**PHF5A, PHD finger-like domain-containing protein 5A, Homo sapiens [Q7RTV0] (entries 1 to 259 of 778)**

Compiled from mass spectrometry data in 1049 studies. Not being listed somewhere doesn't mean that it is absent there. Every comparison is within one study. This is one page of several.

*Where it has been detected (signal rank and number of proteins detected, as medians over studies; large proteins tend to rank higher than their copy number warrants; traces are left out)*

IMR-90 cells [rank 180 of 7500 (1 study)]
Merkel cell carcinoma xenograft tumor (Homo sapiens with Mus musculus) [rank 250 of 11000 (1 study)]
QBI-293 cells [rank 360 of 7000 (1 study)]
neurons [rank 350 of 5800 (1 study)]
mobilized peripheral blood CD34+ cells [rank 420 of 8300 (1 study)]
double-positive cells [rank 380 of 5800 (1 study)]
leukemic stem/progenitor cells [rank 460 of 7800 (1 study)]
hematopoietic stem cells [rank 340 of 3500 (1 study)]
imBMEP-A cells [rank 380 of 3500 (1 study)]
HSC-6 cells [rank 410 of 3200 (1 study)]
ES-2 cells [rank 540 of 4800 (1 study)]
MD55A3 cells [rank 690 of 7700 (1 study)]
SK-MEL-147 cells [rank 710 of 8000 (1 study)]
hESC-derived organoids [rank 680 of 7200 (1 study)]
SEM cells [rank 730 of 8100 (1 study)]
143B cells [rank 590 of 4500 (1 study)]
OPM-2 cells [rank 800 of 8100 (1 study)]
LP-1 cells [rank 820 of 8100 (1 study)]
A431 cells [rank 820 of 7900 (3 studies, 730 to 1000)]
BLM cells [rank 820 of 7700 (1 study)]
lung adenocarcinoma cells [rank 710 of 5600 (3 studies, 680 to 4000)]
NCI-H23 cells [rank 760 of 6100 (2 studies, 640 to 870)]
skin tumor [rank 790 of 6500 (1 study)]
trophectoderm-like cells [rank 910 of 8600 (1 study)]
neural progenitor cells [rank 740 of 5700 (5 studies, 450 to 1000)]
teratoma [rank 580 of 3400 (1 study)]
IGROV1 cells [rank 720 of 5200 (1 study)]
NCI-H1975 cells [rank 920 of 7900 (1 study)]
NCI-H292 cells [rank 810 of 6000 (1 study)]
CaOV3 cells [rank 750 of 5000 (1 study)]
OV231 cells [rank 920 of 7200 (1 study)]
T-ALL cells [rank 780 of 4800 (2 studies, 410 to 1100)]
SCC-25 cells [rank 640 of 3300 (1 study)]
SK-OV-3 cells [rank 750 of 4400 (4 studies, 310 to 1900)]
telencephalic organoids [rank 870 of 5900 (1 study)]
prostate cancer cells [rank 1000 of 8400 (2 studies, 820 to 1300)]
OVCAR-3 cells [rank 990 of 7300 (3 studies, 980 to 1600)]
AML cells [rank 890 of 6000 (3 studies, 410 to 2100)]
CD4+ T cells [rank 1000 of 7700 (3 studies, 790 to 1300)]
SW1463 cells [rank 1100 of 8600 (1 study)]
KM12SM cells [rank 970 of 6700 (1 study)]
CHME3 cells [rank 740 of 3800 (1 study)]
NBL-S cells [rank 750 of 3900 (1 study)]
Jurkat cells [rank 910 of 5600 (19 studies, middle half 660 to 1100)]
peripheral blood leukocytes [rank 780 of 4100 (1 study)]
SK-MEL-2 cells [rank 990 of 6600 (1 study)]
prostate cancer organoids [rank 1000 of 7100 (1 study)]
CD34+ hematopoietic stem/progenitor cells [rank 1000 of 7000 (1 study)]
SK-N-BE(2)-C cells [rank 860 of 4700 (1 study)]
HMC3 cells [rank 1100 of 8100 (2 studies, 760 to 1500)]
KM12C cells [rank 1000 of 6800 (1 study)]
CD8+ CAR-T cells [rank 1000 of 6400 (1 study)]
Flp-In 293 cells [rank 1100 of 7700 (1 study)]
CCRF-CEM cells [rank 780 of 3600 (1 study)]
BE(2)-C cells [rank 960 of 5400 (2 studies, 770 to 1200)]
RH36 cells [rank 850 of 4300 (1 study)]
KARPAS-45 cells [rank 760 of 3400 (1 study)]
HPB-ALL cells [rank 750 of 3200 (1 study)]
EBC-1 cells [rank 930 of 5000 (2 studies, 770 to 1100)]
H9 embryonic stem cells [rank 890 of 4600 (1 study)]
KM12 cells [rank 1100 of 6700 (1 study)]
amniotic fluid cells [rank 690 of 2700 (1 study)]
CD4+ CAR-T cells [rank 970 of 5100 (1 study)]
ALL-SIL cells [rank 780 of 3300 (1 study)]
PL-21 cells [rank 1000 of 5700 (1 study)]
HaCaT cells (Homo sapiens with Human alphaherpesvirus 1) [rank 1000 of 5800 (1 study)]
U1 cells (Homo sapiens with Human immunodeficiency virus 1) [rank 1100 of 6400 (1 study)]
gastric cancer cell lines [rank 1200 of 7500 (1 study)]
KURAMOCHI cells [rank 1000 of 5100 (1 study)]
P12-ICHIKAWA cells [rank 810 of 3300 (1 study)]
NCI-H660 cells [rank 1400 of 9500 (1 study)]
HT-1080 cells [rank 1000 of 5000 (5 studies, 370 to 2000)]
VL-17A cells [rank 1100 of 6100 (1 study)]
lymphoma cell lines [rank 1300 of 9100 (1 study)]
HSMM-C3 cells [rank 910 of 4100 (1 study)]
JHOC-5 cells [rank 1200 of 6900 (2 studies, 540 to 1800)]
H1792 cells [rank 760 of 2900 (1 study)]
KG-1 cells [rank 1100 of 6000 (1 study)]
patient-derived glioblastoma cells [rank 910 of 4100 (1 study)]
PLB-985 cells [rank 1100 of 5900 (1 study)]
HSB-2 cells [rank 820 of 3300 (1 study)]
RD cells [rank 1300 of 7700 (2 studies, 900 to 1600)]
medulloblastoma tumor [rank 1300 of 8300 (1 study)]
induced hepatocytes [rank 1100 of 5900 (1 study)]
induced pluripotent stem cells [rank 1200 of 7300 (18 studies, middle half 1100 to 1600)]
SK-N-BE(2) cells [rank 1200 of 6600 (2 studies, 920 to 1400)]
LOUCY cells [rank 880 of 3600 (1 study)]
ML-2 cells [rank 1100 of 5800 (1 study)]
HT-29 cells [rank 1200 of 7100 (6 studies, 840 to 2500)]
KG-1a cells [rank 1100 of 6000 (1 study)]
LPS141 cells [rank 1200 of 6600 (1 study)]
MOLT-16 cells [rank 860 of 3400 (1 study)]
HK-2 cells (Homo sapiens with Severe acute respiratory syndrome coronavirus 2) [rank 970 of 4300 (1 study)]
Hep3B2.1-7 cells [rank 1200 of 6600 (1 study)]
pelvis bone marrow [rank 1100 of 5500 (1 study)]
HAP1 cells [rank 1200 of 7000 (12 studies, middle half 990 to 1900)]
cerebral organoids [rank 1100 of 5400 (7 studies, 980 to 3400)]
SH-SY5Y cells [rank 1300 of 7100 (15 studies, middle half 960 to 1500)]
NIH:OVCAR-3 cells [rank 1100 of 4900 (1 study)]
aortic smooth muscle cells [rank 1100 of 5300 (1 study)]
LS174T cells [rank 1000 of 4700 (2 studies, 1000 to 1100)]
stem cell-derived islets [rank 1000 of 4700 (1 study)]
SW48 cells [rank 880 of 3400 (1 study)]
NLF cells [rank 910 of 3600 (1 study)]
iPSC-derived cardiomyocytes [rank 1200 of 6400 (4 studies, 500 to 4000)]
endometrium [rank 960 of 4000 (1 study)]
MCF7 and T47D cells [rank 1300 of 7400 (1 study)]
SW480 cells [rank 1300 of 7400 (6 studies, 760 to 1900)]
A2780 cells [rank 1200 of 6100 (4 studies, 1100 to 1300)]
PEER cells [rank 910 of 3400 (1 study)]
HEK293 cells [rank 1200 of 6000 (44 studies, middle half 820 to 1500)]
BeWo b30 cells [rank 1000 of 4000 (1 study)]
glioblastoma primary cells [rank 890 of 3200 (1 study)]
SW620 cells [rank 1300 of 6500 (5 studies, 730 to 1600)]
low-grade serous ovarian carcinoma cell lines [rank 1200 of 5500 (1 study)]
pluripotent stem cells [rank 1200 of 5600 (1 study)]
iPSC-derived midbrain dopaminergic neurons [rank 1300 of 6800 (2 studies, 650 to 2000)]
Huh7 cells (Homo sapiens with Zika virus) [rank 680 of 1800 (1 study)]
OVCAR-8 cells [rank 1200 of 6000 (3 studies, 1200 to 2200)]
OKF6/TERT1 cells [rank 1000 of 4100 (1 study)]
RS4;11 cells [rank 1200 of 5800 (1 study)]
Calu-3 cells (Homo sapiens with Severe acute respiratory syndrome coronavirus 2) [rank 1400 of 7400 (3 studies, 1300 to 3600)]
bone marrow plasma cells [rank 1200 of 4900 (2 studies, 1100 to 1200)]
OMM2.3 cells [rank 940 of 3300 (1 study)]
naive T cells [rank 1200 of 5400 (1 study)]
Ishikawa cells [rank 1200 of 5400 (2 studies, 660 to 1800)]
DAOY cells [rank 1300 of 5900 (2 studies, 480 to 2100)]
OV81.2 cells [rank 1400 of 7200 (1 study)]
SIG-M5 cells [rank 1300 of 5800 (1 study)]
HL-60 cells [rank 1300 of 5700 (3 studies, 660 to 2900)]
D283 Med cells [rank 1600 of 9600 (1 study)]
SUP-T1 cells [rank 860 of 2700 (2 studies, 730 to 990)]
Calu-3 cells [rank 1400 of 7400 (2 studies, 1100 to 1700)]
metastatic tumor [rank 760 of 2100 (1 study)]
HEL cells [rank 1200 of 5500 (1 study)]
A549-ACE2 cells (Homo sapiens with Severe acute respiratory syndrome-related coronavirus) [rank 1300 of 5700 (1 study)]
LNCaP cells [rank 1300 of 6100 (6 studies, 1000 to 2000)]
AC16 cells (Homo sapiens with Severe acute respiratory syndrome coronavirus 2) [rank 1100 of 4400 (1 study)]
U937 cells [rank 1200 of 5400 (6 studies, 650 to 1700)]
H460 cells [rank 1200 of 4800 (2 studies, 980 to 1400)]
embryonic stem cells [rank 1400 of 7200 (5 studies, 400 to 1800)]
kidney organoids [rank 1100 of 3800 (2 studies)]
PC-3 cells [rank 1500 of 7500 (5 studies, 740 to 2300)]
WM239A cells [rank 1400 of 7200 (1 study)]
memory T cells [rank 1300 of 5500 (1 study)]
Huh7 cells (Homo sapiens with Dengue virus) [rank 730 of 1800 (1 study)]
Caki-2 cells [rank 990 of 3300 (1 study)]
vertebra bone marrow [rank 1300 of 5400 (1 study)]
articular chondrocytes [rank 1500 of 7200 (1 study)]
AML blasts [rank 1300 of 5800 (2 studies, 960 to 1700)]
Huh7 cells (Homo sapiens with MERS coronavirus) [rank 1400 of 6900 (1 study)]
HEK293T cells [rank 1300 of 5400 (42 studies, middle half 1100 to 1800)]
GSC456 glioblastoma stem cells [rank 1500 of 7000 (1 study)]
OCI cells [rank 950 of 2900 (1 study)]
MCF10A cells [rank 1400 of 6000 (8 studies, middle half 900 to 2200)]
ACHN cells [rank 1000 of 3400 (1 study)]
HEL92.1.7 cells [rank 1400 of 5800 (1 study)]
dermal fibroblasts [rank 1400 of 5800 (6 studies, 780 to 2900)]
OMM2.5 cells [rank 1000 of 3400 (1 study)]
UT-7 cells [rank 1400 of 5900 (1 study)]
HaCaT cells [rank 1300 of 4900 (6 studies, 770 to 1900)]
THP-1 cells [rank 1300 of 5100 (15 studies, middle half 940 to 1700)]
PEO1 cells [rank 1400 of 6300 (1 study)]
Panc-1 cells [rank 1400 of 5600 (8 studies, middle half 1200 to 1900)]
valve interstitial cells [rank 1600 of 7600 (1 study)]
OVSAHO cells [rank 1300 of 5000 (1 study)]
melanoma [rank 1600 of 7300 (3 studies, 600 to 3100)]
SKM-1 cells [rank 1400 of 6000 (1 study)]
induced neurons [rank 1500 of 6700 (4 studies, 350 to 2500)]
LNCaP-abl cells [rank 800 of 1900 (1 study)]
N/TERT-1 keratinocytes [rank 1500 of 6900 (1 study)]
EOL-1 cells [rank 1400 of 5900 (1 study)]
PSN1 cells [rank 1800 of 8900 (1 study)]
colon organoids [rank 1300 of 4800 (2 studies, 990 to 1600)]
exocrine pancreas parenchyma [rank 920 of 2500 (1 study)]
SaOS-2 cells [rank 1400 of 5400 (2 studies, 120 to 2600)]
brain organoids (Homo sapiens with Oropouche virus) [rank 1300 of 5200 (1 study)]
esophagus [rank 1400 of 5800 (3 studies, 1200 to 2500)]
JeKo-1 cells [rank 1400 of 5500 (1 study)]
cultured adipocytes [rank 1400 of 6000 (1 study)]
NCI-H1650 cells [rank 1100 of 3300 (1 study)]
choroid plexus organoids [rank 1500 of 6300 (1 study)]
H441 cells [rank 1600 of 7600 (3 studies, 720 to 2700)]
K562 cells [rank 1500 of 6100 (21 studies, middle half 1200 to 2300)]
breast tumor [rank 1300 of 4700 (4 studies, 720 to 3800)]
PANC-1 and stellate cell co-culture [rank 880 of 2200 (1 study)]
umbilical cord blood [rank 880 of 2200 (1 study)]
Huh7 cells [rank 1600 of 7000 (12 studies, middle half 1100 to 2000)]
Huh7 cells (Homo sapiens with Poliovirus) [rank 800 of 1800 (1 study)]
pheochromocytoma cells [rank 1100 of 3600 (1 study)]
H226 cells [rank 1100 of 3100 (1 study)]
NCI-H2030 cells [rank 1400 of 5600 (2 studies, 1400 to 1500)]
Huh7 xenograft tumor (Homo sapiens with Mus musculus) [rank 1300 of 4400 (1 study)]
MM.1S cells [rank 1400 of 5600 (8 studies, middle half 1300 to 2600)]
MV4-11 cells [rank 1500 of 6300 (6 studies, 820 to 2700)]
AGS cells [rank 1400 of 5300 (3 studies, 1300 to 1900)]
H1299 cells [rank 1600 of 7300 (3 studies, 1400 to 3500)]
HepG2 cells [rank 1500 of 5800 (21 studies, middle half 1400 to 1800)]
OCI-AML5 cells [rank 1500 of 5900 (1 study)]
DU145 cells [rank 1500 of 6000 (1 study)]
neuroepithelial stem cells [rank 1100 of 3200 (1 study)]
astrocytes (Homo sapiens with Human immunodeficiency virus 1 with Severe acute respiratory syndrome coronavirus 2) [rank 1500 of 5600 (1 study)]
peripheral blood AML blasts [rank 1500 of 5500 (1 study)]
HUVEC-CS cells [rank 1500 of 5900 (1 study)]
NT2 cells [rank 1500 of 6100 (2 studies)]
A549 cells (Homo sapiens with Human adenovirus C serotype 5) [rank 1500 of 5600 (1 study)]
SD-1 cells [rank 1500 of 5700 (1 study)]
lung microvascular endothelial cells [rank 1300 of 4600 (1 study)]
LS180 cells [rank 2100 of 11000 (1 study)]
thymus [rank 1100 of 3100 (1 study)]
MDA-MB-435 cells [rank 890 of 2000 (1 study)]
nasal epithelium ALI culture [rank 1300 of 4300 (1 study)]
LUHMES cells [rank 1400 of 4700 (2 studies, 1200 to 1600)]
vertebra [rank 1500 of 5700 (1 study)]
Mono-Mac-6 cells [rank 1500 of 6000 (1 study)]
placental villi (Homo sapiens with Zika virus) [rank 1100 of 3200 (1 study)]
brainstem organoids [rank 1100 of 3000 (1 study)]
medulloblastoma [rank 1800 of 7700 (2 studies, 1300 to 2200)]
T cells [rank 1200 of 3900 (6 studies, 500 to 1600)]
1411H cells [rank 920 of 2100 (1 study)]
astrocytes (Homo sapiens with Severe acute respiratory syndrome coronavirus 2) [rank 1500 of 5600 (1 study)]
Huh7 cells (Homo sapiens with Severe acute respiratory syndrome coronavirus 2) [rank 1500 of 5900 (2 studies, 1200 to 1900)]
exocrine pancreas [rank 1500 of 5800 (2 studies)]
22Rv1 cells [rank 1400 of 5100 (7 studies, 840 to 3000)]
SK-N-SH cells (Homo sapiens with Severe acute respiratory syndrome coronavirus 2) [rank 1400 of 4600 (1 study)]
MM6 cells [rank 1600 of 5900 (1 study)]
A549 cells (Homo sapiens with Severe acute respiratory syndrome coronavirus 2) [rank 1400 of 4500 (3 studies, 1100 to 1400)]
LN-18 cells [rank 970 of 2300 (1 study)]
SNU-C5 cells (Homo sapiens with Escherichia coli) [rank 2000 of 9100 (1 study)]
nasal epithelium ALI culture (Homo sapiens with Severe acute respiratory syndrome coronavirus 2) [rank 1300 of 4300 (1 study)]
ventricular zone [rank 1000 of 2600 (1 study)]
MEG-01 cells [rank 1800 of 7300 (2 studies, 1300 to 2200)]
MelJuSo cells [rank 1500 of 5000 (2 studies, 1300 to 1600)]
A549 cells [rank 1600 of 6200 (26 studies, middle half 1400 to 1900)]
iPSC-derived neurons [rank 1700 of 6800 (6 studies, 620 to 4200)]
tumor [rank 1600 of 6200 (1 study)]
BT40 cells [rank 1400 of 4600 (1 study)]
C1R cells [rank 980 of 2200 (1 study)]
SNU-C5 cells [rank 1900 of 8000 (1 study)]
skin fibroblasts [rank 1400 of 4400 (5 studies, 960 to 3000)]
SK-MEL-239 cells [rank 1400 of 4700 (1 study)]
mesenchymal stem cells [rank 1700 of 6300 (3 studies, 1400 to 3400)]
HPNE cells [rank 1500 of 4900 (1 study)]
LGG275 astrocytoma cells [rank 1500 of 5300 (1 study)]
chronic lymphocytic leukemia cells [rank 1300 of 3600 (2 studies, 760 to 1800)]
786-O cells [rank 990 of 2200 (1 study)]
ovarian carcinoma [rank 1400 of 4400 (1 study)]
ME-1 cells [rank 1600 of 5800 (1 study)]
OCI-AML2 cells [rank 1500 of 5200 (2 studies, 1300 to 1700)]
A549-ACE2 cells (Homo sapiens with Severe acute respiratory syndrome coronavirus 2) [rank 1600 of 5700 (3 studies, 1300 to 3900)]
SNU-423 cells [rank 1700 of 6600 (1 study)]
RKO cells [rank 1600 of 5600 (8 studies, middle half 1100 to 1900)]
NT2-D1 cells [rank 1500 of 4800 (1 study)]
HFF-1 cells [rank 1700 of 6500 (2 studies, 1500 to 2000)]
peripheral blood leukemia cells [rank 1600 of 5600 (3 studies, 1400 to 1800)]
iPSC-derived podocytes [rank 1300 of 3400 (1 study)]
HEK293 Flp-In cells [rank 2000 of 8400 (1 study)]
SiHa cells (Homo sapiens with Human papillomavirus type 16) [rank 1400 of 3900 (1 study)]
AMO-1 cells [rank 1400 of 3900 (2 studies, 820 to 1900)]